# Chaetomium thermophilum CTHT_0004810 Putative GTP-binding protein [G0RXZ2]

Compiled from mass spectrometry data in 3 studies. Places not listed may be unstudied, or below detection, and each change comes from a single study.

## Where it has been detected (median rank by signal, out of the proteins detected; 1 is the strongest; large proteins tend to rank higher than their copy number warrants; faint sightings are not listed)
  cultured cells; #810 of 5000 (1 study)
  mycelium; #720 of 3700 (1 study)

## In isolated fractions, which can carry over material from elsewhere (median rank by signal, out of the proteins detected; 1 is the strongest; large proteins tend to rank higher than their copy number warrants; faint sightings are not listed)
  cultured cells, high-molecular-weight SEC fractions; #430 of 3000 (1 study)